tcf20 – Transcription factor 20 isoform X2 in Xenopus laevis

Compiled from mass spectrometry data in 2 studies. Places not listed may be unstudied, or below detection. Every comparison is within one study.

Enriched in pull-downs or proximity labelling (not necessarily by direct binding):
* antibody pull-downs from Xenopus laevis egg extract | SCAI-N antibody pull-down vs control IgG | quantified only in SCAI-N (n=4)
* antibody pull-downs from Xenopus laevis egg extract | SCAI-C antibody pull-down vs control IgG | quantified only in SCAI-C (n=4)
* DNA-bead pull-downs from Xenopus laevis egg extract | DNA beads vs control | 5.1x (n=4)